L-lactate permease (SAOUHSC_02648) in Staphylococcus aureus

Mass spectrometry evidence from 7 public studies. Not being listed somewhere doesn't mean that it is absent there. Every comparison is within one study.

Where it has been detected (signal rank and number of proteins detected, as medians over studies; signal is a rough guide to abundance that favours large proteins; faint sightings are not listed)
  cultured cells | rank 650 of 1500 (6 studies, 180 to 1100)

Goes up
  A549 cell infection environment vs TSB medium, in ciprofloxacin-resistant Staphylococcus aureus (strain NCTC 8325 background): 9.5-fold (n=3)
  A549 cell infection environment vs TSB medium, in ciprofloxacin-sensitive Staphylococcus aureus (strain NCTC 8325 background): 9.4-fold (n=3)
  monensin-resistant mutant 2 vs susceptible parent strain, in Staphylococcus aureus USA300 JE2 strains grown in Mueller-Hinton broth: 1.5-fold (n=2)
  monensin-resistant mutant 3 vs susceptible parent strain, in Staphylococcus aureus USA300 JE2 strains grown in Mueller-Hinton broth: 1.6-fold (n=2)
  monensin-resistant mutant 4 vs susceptible parent strain, in Staphylococcus aureus USA300 JE2 strains grown in Mueller-Hinton broth: 2.1-fold (n=2)

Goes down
  3.13 µM I16 vs DMSO, exponential phase, in Staphylococcus aureus NCTC 8325 cultures in exponential growth phase: 1.9-fold (n=3)
  3.13 µM I16 vs DMSO, stationary phase, in Staphylococcus aureus NCTC 8325 cultures in stationary growth phase: 4.1-fold (n=3)